## Proteome of albumin-depleted blood serum from healthy adult humans

Blood serum from healthy adults served as the sex- and age-matched control group in a study of tick-borne neuroborreliosis, forest workers often bitten by ticks, and patients given prolonged multidrug antibiotic therapy. Albumin was removed with an affinity depletion kit. The remaining proteins were separated by SDS-PAGE, digested in the gel with trypsin, and quantified label-free by LC-MS/MS.

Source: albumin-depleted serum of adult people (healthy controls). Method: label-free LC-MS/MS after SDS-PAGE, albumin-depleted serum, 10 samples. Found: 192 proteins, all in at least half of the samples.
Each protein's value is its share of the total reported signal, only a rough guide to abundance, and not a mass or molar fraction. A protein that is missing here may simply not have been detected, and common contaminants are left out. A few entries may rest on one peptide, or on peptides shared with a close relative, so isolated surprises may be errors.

| Rank | Id | Accession | Protein name | Amount (%) | Found in |
| --- | --- | --- | --- | --- | --- |
| 1 | ALB | P02768 | Albumin | 49 | 10/10 |
| 2 | P0DOX5 | P0DOX5 | Immunoglobulin gamma-1 heavy chain | 7.7 | 10/10 |
| 3 | TF | P02787 | Serotransferrin | 6.8 | 10/10 |
| 4 | IGKC | P01834 | Immunoglobulin kappa constant | 5.2 | 10/10 |
| 5 | SERPINA1 | P01009 | Alpha-1-antitrypsin | 4.8 | 10/10 |
| 6 | APOA1 | P02647 | Apolipoprotein A-I | 4.4 | 10/10 |
| 7 | A2M | P01023 | Alpha-2-macroglobulin | 2.4 | 10/10 |
| 8 | HP | P00738 | Haptoglobin | 1.8 | 10/10 |
| 9 | C3 | P01024 | Complement C3 | 1.8 | 10/10 |
| 10 | IGHA1 | P01876 | Immunoglobulin heavy constant alpha 1 | 1.7 | 10/10 |
| 11 | HPX | P02790 | Hemopexin | 1.6 | 10/10 |
| 12 | IGLC3 | P0DOY3 | Immunoglobulin lambda constant 3 | 1.2 | 10/10 |
| 13 | IGHG2 | P01859 | Immunoglobulin heavy constant gamma 2 | 1.2 | 10/10 |
| 14 | IGHG3 | P01860 | Immunoglobulin heavy constant gamma 3 | 0.91 | 10/10 |
| 15 | IGHM | P01871 | Immunoglobulin heavy constant mu | 0.77 | 10/10 |
| 16 | ORM1 | P02763 | Alpha-1-acid glycoprotein 1 | 0.62 | 10/10 |
| 17 | GC | P02774 | Vitamin D-binding protein | 0.54 | 10/10 |
| 18 | CP | P00450 | Ceruloplasmin | 0.43 | 10/10 |
| 19 | FGA | P02671 | Fibrinogen alpha chain | 0.37 | 10/10 |
| 20 | TTR | P02766 | Transthyretin | 0.35 | 10/10 |
| 21 | C4B | P0C0L5 | Complement C4-B | 0.31 | 10/10 |
| 22 | SERPINA3 | P01011 | Alpha-1-antichymotrypsin | 0.31 | 10/10 |
| 23 | A0A024R371 | A0A024R371 |  | 0.27 | 9/10 |
| 24 | SERPING1 | P05155 | Plasma protease C1 inhibitor | 0.23 | 10/10 |
| 25 | FGG | P02679 | Fibrinogen gamma chain | 0.23 | 10/10 |
| 26 | APOA4 | P06727 | Apolipoprotein A-IV | 0.14 | 10/10 |
| 27 | SERPINC1 | P01008 | Antithrombin-III | 0.11 | 10/10 |
| 28 | IGKV4-1 | P06312 | Immunoglobulin kappa variable 4-1 | 0.11 | 10/10 |
| 29 | P0DOX2 | P0DOX2 | Immunoglobulin alpha-2 heavy chain | 0.11 | 10/10 |
| 30 | KNG1 | P01042 | Kininogen-1 | 0.1 | 10/10 |
| 31 | ASAH1 | E7EMM4 | Acid ceramidase | 0.099 | 10/10 |
| 32 | ORM2 | P19652 | Alpha-1-acid glycoprotein 2 | 0.099 | 10/10 |
| 33 | IGHG4 | P01861 | Immunoglobulin heavy constant gamma 4 | 0.09 | 10/10 |
| 34 | P0DOX8 | P0DOX8 | Immunoglobulin lambda-1 light chain | 0.09 | 10/10 |
| 35 | A0A087WZ27 | A0A087WZ27 |  | 0.09 | 10/10 |
| 36 | AFM | P43652 | Afamin | 0.085 | 10/10 |
| 37 | IGKV3D-20 | A0A0C4DH25 | Immunoglobulin kappa variable 3D-20 | 0.075 | 10/10 |
| 38 | AHSG | P02765 | Alpha-2-HS-glycoprotein | 0.067 | 10/10 |
| 39 | A0A024R3X7 | A0A024R3X7 |  | 0.066 | 10/10 |
| 40 | TALDO1 | F2Z393 | Transaldolase | 0.066 | 9/10 |
| 41 | HSPE1 | B8ZZL8 | 10 kDa heat shock protein, mitochondrial | 0.066 | 10/10 |
| 42 | IGKV2-28 | A0A075B6P5 | Immunoglobulin kappa variable 2-28 | 0.066 | 10/10 |
| 43 | ANXA11 | H0Y6E1 | Annexin A11 | 0.066 | 10/10 |
| 44 | PON1 | P27169 | Serum paraoxonase/arylesterase 1 | 0.057 | 10/10 |
| 45 | Q59G24 | Q59G24 | Activated RNA polymerase II transcriptional coactivator p15 | 0.057 | 10/10 |
| 46 | ARF6 | Q6FH17 | ADP-ribosylation factor 6 | 0.057 | 10/10 |
| 47 | SERPIND1 | P05546 | Heparin cofactor 2 | 0.053 | 10/10 |
| 48 | APOD | P05090 | Apolipoprotein D | 0.052 | 10/10 |
| 49 | TUBB | Q96B85 | TUBB protein | 0.051 | 10/10 |
| 50 | IGHV3-74 | A0A0B4J1X5 | Immunoglobulin heavy variable 3-74 | 0.051 | 10/10 |
| 51 | Q59EH3 | Q59EH3 | Low molecular weight phosphotyrosine protein phosphatase | 0.049 | 10/10 |
| 52 | ITGB3 | I3L4X8 | Integrin beta | 0.049 | 10/10 |
| 53 | PYCARD | Q9ULZ3 | Apoptosis-associated speck-like protein containing a CARD | 0.049 | 10/10 |
| 54 | SERPINF2 | P08697 | Alpha-2-antiplasmin | 0.047 | 10/10 |
| 55 | FBP1 | P09467 | Fructose-1,6-bisphosphatase 1 | 0.04 | 10/10 |
| 56 | DECR1 | E5RJD2 | 2,4-dienoyl-CoA reductase 1 | 0.033 | 10/10 |
| 57 | ANXA6 | E5RFF0 | Annexin A6 | 0.033 | 10/10 |
| 58 | YWHAG | P61981 | 14-3-3 protein gamma | 0.033 | 10/10 |
| 59 | IGHV3-72 | A0A0B4J1Y9 | Immunoglobulin heavy variable 3-72 | 0.033 | 10/10 |
| 60 | D6W5E6 | D6W5E6 |  | 0.033 | 9/10 |
| 61 | HSPA9 | Q8N1C8 | Stress-70 protein, mitochondrial | 0.033 | 10/10 |
| 62 | A0A024R5W6 | A0A024R5W6 |  | 0.033 | 10/10 |
| 63 | ITIH2 | A2RTY6 | Inter-alpha (Globulin) inhibitor H2 | 0.033 | 10/10 |
| 64 | AZGP1 | P25311 | Zinc-alpha-2-glycoprotein | 0.033 | 10/10 |
| 65 | ACTR3C | A0A0A0MTI9 | Actin related protein 3C | 0.033 | 10/10 |
| 66 | ARCN1 | Q6P1Q5 | Coatomer subunit delta | 0.033 | 10/10 |
| 67 | P0DOX7 | P0DOX7 | Immunoglobulin kappa light chain | 0.032 | 10/10 |
| 68 | TMOD3 | Q9NYL9 | Tropomodulin-3 | 0.031 | 10/10 |
| 69 | YWHAH | A2IDB2 | Tyrosine 3-monooxygenase/tryptophan 5-monooxygenase activation protein eta | 0.031 | 10/10 |
| 70 | ANXA5 | D6RCN3 | Annexin A5 | 0.031 | 10/10 |
| 71 | IGHV6-1 | A0A0B4J1U7 | Immunoglobulin heavy variable 6-1 | 0.031 | 10/10 |
| 72 | HSP90AA1 | Q96HX7 | HSP90AA1 protein | 0.031 | 10/10 |
| 73 | YWHAB | B5BU24 | 14-3-3 protein beta/alpha | 0.031 | 10/10 |
| 74 | A0A024R7M0 | A0A024R7M0 |  | 0.031 | 10/10 |
| 75 | IGKV3D-11 | A0A0A0MRZ8 | Immunoglobulin kappa variable 3D-11 | 0.031 | 10/10 |
| 76 | ANXA3 | P12429 | Annexin A3 | 0.031 | 10/10 |
| 77 | IGLV3-21 | P80748 | Immunoglobulin lambda variable 3-21 | 0.031 | 10/10 |
| 78 | FGB | D6REL8 | Fibrinogen beta chain | 0.031 | 10/10 |
| 79 | F2 | P00734 | Prothrombin | 0.026 | 9/10 |
| 80 | CDC5L | Q99459 | Cell division cycle 5-like protein | 0.026 | 10/10 |
| 81 | IGKV1-33 | P01594 | Immunoglobulin kappa variable 1-33 | 0.026 | 10/10 |
| 82 | SERPINA6 | P08185 | Corticosteroid-binding globulin | 0.026 | 10/10 |
| 83 | IGHV3-7 | P01780 | Immunoglobulin heavy variable 3-7 | 0.025 | 10/10 |
| 84 | MPP1 | Q00013 | 55 kDa erythrocyte membrane protein | 0.025 | 10/10 |
| 85 | Q0MVN7 | Q0MVN7 | Integrin subunit aIIb | 0.024 | 10/10 |
| 86 | ACP1 | G5E9R5 | acid phosphatase | 0.024 | 10/10 |
| 87 | CLU | P10909 | Clusterin | 0.023 | 10/10 |
| 88 | HEL-S-304 | A0A0K0K1K7 | 6-phosphogluconolactonase | 0.022 | 10/10 |
| 89 | APOC3 | P02656 | Apolipoprotein C-III | 0.022 | 10/10 |
| 90 | ITGB1 | P05556 | Integrin beta-1 | 0.022 | 10/10 |
| 91 | AGT | P01019 | Angiotensinogen | 0.022 | 10/10 |
| 92 | MYH7 | P12883 | Myosin-7 | 0.022 | 10/10 |
| 93 | ITGB2 | P05107 | Integrin beta-2 | 0.022 | 10/10 |
| 94 | HEL-S-299 | V9HW87 | Putative protein-lysine deacylase ABHD14B | 0.022 | 10/10 |
| 95 | LUM | P51884 | Lumican | 0.02 | 10/10 |
| 96 | ARF4 | C9JAK5 | ADP ribosylation factor 4 | 0.02 | 10/10 |
| 97 | PRDX2 | P32119 | Peroxiredoxin-2 | 0.02 | 10/10 |
| 98 | APOE | P02649 | Apolipoprotein E | 0.02 | 10/10 |
| 99 | FN1 | P02751 | Fibronectin | 0.02 | 10/10 |
| 100 | PSMC4 | P43686 | 26S proteasome regulatory subunit 6B | 0.02 | 10/10 |
| 101 | AK1 | P00568 | Adenylate kinase isoenzyme 1 | 0.02 | 10/10 |
| 102 | CTSC | H0YCY8 | Dipeptidyl peptidase 1 | 0.02 | 10/10 |
| 103 | ITIH4 | Q14624 | Inter-alpha-trypsin inhibitor heavy chain H4 | 0.02 | 10/10 |
| 104 | APOH | P02749 | Beta-2-glycoprotein 1 | 0.019 | 10/10 |
| 105 | YWHAE | I3L3T1 | Tyrosine 3-monooxygenase/tryptophan 5-monooxygenase activation protein epsilon | 0.019 | 10/10 |
| 106 | ANXA4 | P09525 | Annexin A4 | 0.019 | 10/10 |
| 107 | IGHV3-49 | A0A0A0MS15 | Immunoglobulin heavy variable 3-49 | 0.019 | 10/10 |
| 108 | EIF4A2 | Q14240 | Eukaryotic initiation factor 4A-II | 0.019 | 10/10 |
| 109 | RASGRP2 | E7EMB4 | RAS guanyl releasing protein 2 | 0.019 | 10/10 |
| 110 | SHBG | P04278 | Sex hormone-binding globulin | 0.018 | 10/10 |
| 111 | Q9UQM3 | Q9UQM3 | Tubulin alpha chain | 0.018 | 10/10 |
| 112 | PZP | P20742 | Pregnancy zone protein | 0.018 | 10/10 |
| 113 | HBA2 | D1MGQ2 | Alpha-1-globin | 0.018 | 10/10 |
| 114 | TXNDC17 | Q9BRA2 | Thioredoxin domain-containing protein 17 | 0.018 | 10/10 |
| 115 | GLUD2 | P49448 | Glutamate dehydrogenase 2, mitochondrial | 0.018 | 10/10 |
| 116 | AK2 | P54819 | Adenylate kinase 2, mitochondrial | 0.018 | 10/10 |
| 117 | RSU1 | Q15404 | Ras suppressor protein 1 | 0.018 | 10/10 |
| 118 | ACTC1 | P68032 | Actin, alpha cardiac muscle 1 | 0.018 | 10/10 |
| 119 | C4A | P0C0L4 | Complement C4-A | 0.018 | 10/10 |
| 120 | A0A024R9D7 | A0A024R9D7 |  | 0.018 | 10/10 |
| 121 | AT3 | Q8J001 | Antithrombin | 0.018 | 10/10 |
| 122 | UbC | L8B4M0 | Ubiquitin C | 0.018 | 10/10 |
| 123 | A0A0G2JPD4 | A0A0G2JPD4 |  | 0.018 | 10/10 |
| 124 | IGHV5-51 | A0A0C4DH38 | Immunoglobulin heavy variable 5-51 | 0.018 | 10/10 |
| 125 | IGKV1D-39 | P04432 | Immunoglobulin kappa variable 1D-39 | 0.018 | 10/10 |
| 126 | B4DVJ0 | B4DVJ0 | Glucose-6-phosphate isomerase | 0.017 | 10/10 |
| 127 | Q9Y355 | Q9Y355 | Apolipoprotein A1 | 0.017 | 10/10 |
| 128 | ILK | A0A0A0MTH3 | Scaffold protein ILK | 0.017 | 10/10 |
| 129 | CPN2 | P22792 | Carboxypeptidase N subunit 2 | 0.017 | 10/10 |
| 130 | ACTA1 | P68133 | Actin, alpha skeletal muscle | 0.017 | 10/10 |
| 131 | CD36 | A0A0G3VR70 | Platelet glycoprotein 4 | 0.017 | 10/10 |
| 132 | LRG1 | P02750 | Leucine-rich alpha-2-glycoprotein | 0.016 | 10/10 |
| 133 | ALOX5AP | P20292 | Arachidonate 5-lipoxygenase-activating protein | 0.015 | 10/10 |
| 134 | PGLYRP2 | Q96PD5 | N-acetylmuramoyl-L-alanine amidase | 0.015 | 10/10 |
| 135 | GPX1 | Q7L4Q3 | Glutathione peroxidase | 0.015 | 10/10 |
| 136 | PRDX3 | P30048 | Thioredoxin-dependent peroxide reductase, mitochondrial | 0.015 | 9/10 |
| 137 | HSPA1A | V9GZ37 | Heat shock protein family A (Hsp70) member 1A | 0.015 | 10/10 |
| 138 | C9IZA5 | C9IZA5 |  | 0.015 | 10/10 |
| 139 | IGKV1-5 | P01602 | Immunoglobulin kappa variable 1-5 | 0.015 | 10/10 |
| 140 | ATP6V1B2 | P21281 | V-type proton ATPase subunit B, brain isoform | 0.015 | 10/10 |
| 141 | PSMC3 | P17980 | 26S proteasome regulatory subunit 6A | 0.015 | 10/10 |
| 142 | ITGA2B | K7EP83 | Integrin subunit alpha 2b | 0.013 | 10/10 |
| 143 | P0DOX6 | P0DOX6 | Immunoglobulin mu heavy chain | 0.013 | 10/10 |
| 144 | APOA2 | V9GYM3 | Apolipoprotein A-II | 0.013 | 10/10 |
| 145 | PLG | P00747 | Plasminogen | 0.012 | 10/10 |
| 146 | HPR | P00739 | Haptoglobin-related protein | 0.012 | 10/10 |
| 147 | AMBP | P02760 | Protein AMBP | 0.011 | 10/10 |
| 148 | ARG1 | P05089 | Arginase-1 | 0.01 | 10/10 |
| 149 | IGKV1-8 | A0A0C4DH67 | Immunoglobulin kappa variable 1-8 | 0.0099 | 10/10 |
| 150 | ANXA2 | H0YKN4 | Annexin A2 | 0.0099 | 10/10 |
| 151 | ANXA1 | P04083 | Annexin A1 | 0.0093 | 10/10 |
| 152 | GSTP1 | A8MX94 | Glutathione S-transferase P | 0.0091 | 10/10 |
| 153 | SERPINA7 | P05543 | Thyroxine-binding globulin | 0.0089 | 10/10 |
| 154 | TYMP | A0A0S2Z488 | Thymidine phosphorylase isoform 3 | 0.0086 | 9/10 |
| 155 | APOM | O95445 | Apolipoprotein M | 0.0084 | 10/10 |
| 156 | HRG | P04196 | Histidine-rich glycoprotein | 0.0082 | 10/10 |
| 157 | C9 | P02748 | Complement component C9 | 0.008 | 10/10 |
| 158 | B4DMF5 | B4DMF5 | Glutamate dehydrogenase | 0.0074 | 10/10 |
| 159 | CYCS | P99999 | Cytochrome c | 0.0074 | 10/10 |
| 160 | IGLV1-47 | P01700 | Immunoglobulin lambda variable 1-47 | 0.0073 | 10/10 |
| 161 | C4BPA | P04003 | C4b-binding protein alpha chain | 0.0072 | 10/10 |
| 162 | IGKV2D-28 | P01615 | Immunoglobulin kappa variable 2D-28 | 0.0066 | 10/10 |
| 163 | NAPA | P54920 | Alpha-soluble NSF attachment protein | 0.0066 | 10/10 |
| 164 | F12 | P00748 | Coagulation factor XII | 0.0056 | 10/10 |
| 165 | IGKV2D-40 | P01614 | Immunoglobulin kappa variable 2D-40 | 0.0051 | 10/10 |
| 166 | A0A024RAM2 | A0A024RAM2 |  | 0.0051 | 10/10 |
| 167 | AP2B1 | P63010 | AP-2 complex subunit beta | 0.0051 | 10/10 |
| 168 | ANXA7 | P20073 | Annexin A7 | 0.0051 | 10/10 |
| 169 | Q59FQ4 | Q59FQ4 | Glutamate dehydrogenase 1, mitochondrial | 0.0051 | 10/10 |
| 170 | A0A024R592 | A0A024R592 |  | 0.0051 | 10/10 |
| 171 | ST1A5 | Q1ET64 | Sulfotransferase | 0.0051 | 10/10 |
| 172 | IGKV1-13 | P0DP09 | Immunoglobulin kappa variable 1-13 | 0.0051 | 10/10 |
| 173 | CDH5 | P33151 | Cadherin-5 | 0.0051 | 10/10 |
| 174 | RASA3 | Q14644 | Ras GTPase-activating protein 3 | 0.0046 | 10/10 |
| 175 | S100A9 | P06702 | Protein S100-A9 | 0.0046 | 10/10 |
| 176 | VASP | A0A024R0V4 | Vasodilator-stimulated phosphoprotein | 0.0046 | 10/10 |
| 177 | Q59FK3 | Q59FK3 | Annexin | 0.0046 | 10/10 |
| 178 | P0DOX3 | P0DOX3 | Immunoglobulin delta heavy chain | 0.0046 | 10/10 |
| 179 | TNFAIP8 | O95379 | Tumor necrosis factor alpha-induced protein 8 | 0.0046 | 10/10 |
| 180 | STK24 | Q5JV99 | Serine/threonine kinase 24 | 0.0046 | 10/10 |
| 181 | IGFALS | P35858 | Insulin-like growth factor-binding protein complex acid labile subunit | 0.0042 | 10/10 |
| 182 | ARF1 | P84077 | ADP-ribosylation factor 1 | 0.0041 | 10/10 |
| 183 | E5RI06 | E5RI06 |  | 0.0036 | 10/10 |
| 184 | Q8WW55 | Q8WW55 | STAT5B protein | 0.0036 | 10/10 |
| 185 | ACTG1 | P63261 | Actin, cytoplasmic 2 | 0.0036 | 10/10 |
| 186 | DPP3 | Q9NY33 | Dipeptidyl peptidase 3 | 0.0035 | 9/10 |
| 187 | TBXAS1 | C9JS68 | Thromboxane A synthase 1 | 0.0034 | 10/10 |
| 188 | TXN | H9ZYJ2 | Thioredoxin | 0.0034 | 10/10 |
| 189 | PRKCSH | K7ELL7 | Glucosidase 2 subunit beta | 0.0031 | 10/10 |
| 190 | ESD | X6RA14 | S-formylglutathione hydrolase | 0.0031 | 10/10 |
| 191 | CA1 | P00915 | Carbonic anhydrase 1 | 0.0029 | 9/10 |
| 192 | RBP4 | P02753 | Retinol-binding protein 4 | 0.0028 | 6/10 |

Values are each protein's share of the total measured intensity, not absolute amounts. Albumin still tops the list, so depletion was only partial. Below it, immunoglobulin chains, serotransferrin, alpha-1-antitrypsin, apolipoprotein A-I, alpha-2-macroglobulin, haptoglobin and complement C3 dominate, as expected for circulating plasma proteins. Fibrinogen alpha and gamma chains are also present, which points to some fibrinogen left behind after clotting.